## rps2 – Small ribosomal subunit protein uS2c in Arabidopsis thaliana [P56797]

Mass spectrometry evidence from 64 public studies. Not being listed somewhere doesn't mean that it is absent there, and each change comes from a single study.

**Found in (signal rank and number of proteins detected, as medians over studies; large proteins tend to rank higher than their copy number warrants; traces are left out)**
* seedling (Arabidopsis thaliana with Actinacidiphila bryophytorum); no. 280 of 2400 (1 study)
* seedling (Arabidopsis thaliana with Actinacidiphila cocklensis); no. 300 of 2400 (1 study)
* whole plant; no. 460 of 4600 (5 studies, 160 to 760)
* shoot; no. 500 of 4400 (5 studies, 240 to 1200)
* rosette; no. 370 of 2500 (5 studies, 140 to 1400)
* seedling; no. 470 of 3900 (20 studies, middle half 360 to 860)
* leaf; no. 440 of 2600 (14 studies, middle half 390 to 620)
* leaf epidermis (Arabidopsis thaliana with Fusarium graminearum); no. 1100 of 3600 (1 study)
* dry seed; no. 1300 of 2800 (1 study)
* leaf epidermis; no. 1700 of 3700 (1 study)
* root; no. 2600 of 7100 (4 studies, 1900 to 4600)
* mature pollen; no. 2400 of 3700 (1 study)
* seed; no. 5000 of 7800 (1 study)

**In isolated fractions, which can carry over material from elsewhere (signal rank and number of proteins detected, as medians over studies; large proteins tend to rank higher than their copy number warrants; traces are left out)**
* leaf, membranes; no. 240 of 2000 (2 studies, 200 to 270)
* chloroplasts; no. 420 of 3700 (1 study)
* leaf nuclei, nuclear extract; no. 320 of 1600 (1 study)
* leaf, thylakoid membranes; no. 290 of 1100 (3 studies, 180 to 320)
* seed, monosomes; no. 760 of 6300 (1 study)
* shoot, thylakoids; no. 510 of 2600 (1 study)
* leaf, cell wall; no. 620 of 2300 (1 study)
* inflorescence, nuclei-enriched extract; no. 800 of 3200 (1 study)
* cultured cells, clathrin-coated vesicles; no. 1000 of 3400 (1 study)

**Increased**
* leaves of 5-week-old Arabidopsis thaliana Col-0 plants | 8 h high light vs normal light | 1.7-fold (n=4)
* seedlings of Arabidopsis thaliana Col-0 | clpc1 mutant vs wild type | 1.6-fold (n=3)
* whole seedlings of Arabidopsis thaliana Col-0 grown 3 days in the dark | 24 h white light vs 0 h (etiolated) | 4-fold (n=3)
* whole seedlings of Arabidopsis thaliana Col-0 grown 3 days in the dark | 48 h white light vs 0 h (etiolated) | 7-fold (n=3)
* whole seedlings of Arabidopsis thaliana Col-0 grown 3 days in the dark | 72 h white light vs 0 h (etiolated) | 6.5-fold (n=3)
* whole seedlings of Arabidopsis thaliana Col-0 grown 3 days in the dark | 96 h white light vs 0 h (etiolated) | 7.9-fold (n=3)
* shoots of Arabidopsis thaliana seedlings | 48 h phosphate resupply vs continued phosphate starvation | 2.9-fold (n=4)

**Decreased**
* rosette leaves of hydroponically grown Arabidopsis thaliana Col-0 plants | simultaneous copper and iron deficiency vs control | 1.6-fold (n=4)
* seeds of Arabidopsis thaliana accession Cvi-0 vs seeds of Arabidopsis thaliana accession Col-0 | Cvi-0 vs Col-0, imbibed seeds, monosomal fraction | 22-fold (n=3)
* seeds of Arabidopsis thaliana accession Cvi-0 vs seeds of Arabidopsis thaliana accession Col-0 | Cvi-0 vs Col-0, imbibed seeds, polysomal fraction | 5.7-fold (n=3)
* 3-day-old Arabidopsis thaliana seedlings | bpg2-2 mutant vs wild type | 4.9-fold (n=3)
* 3-day-old Arabidopsis thaliana seedlings | heterozygous uS10c deletion vs wild type | 1.8-fold (n=3)
* 3-day-old Arabidopsis thaliana seedlings | bpg2 mutant with heterozygous uS10c deletion vs wild type | 22-fold (n=3)
* seedlings of Arabidopsis thaliana Col-0 | 150 mM NaCl for 2 days vs untreated, in Col-0 | 4.9-fold (n=3)
* 6-day-old Arabidopsis thaliana gun1-102 mutant seedlings | lincomycin vs untreated, in gun1-102 mutant | 6.8-fold (n=3)
* whole Arabidopsis thaliana plants | var1-1 mutant vs wild type, under cold stress at 12 °C | 2.6-fold (n=3)
* Arabidopsis thaliana Col-0 plants | nitrogen starvation vs control with nitrogen | 2.5-fold (n=4)
* Arabidopsis thaliana plants | nitrogen starvation vs control with nitrogen, in atg5 knockout | 6.3-fold (n=4)
* Arabidopsis thaliana plants | nitrogen starvation vs control with nitrogen, in atg7 knockout | 6.4-fold (n=4)
* Arabidopsis thaliana plants | nitrogen starvation vs control with nitrogen, in atg8 nine-gene mutant | 3.4-fold (n=4)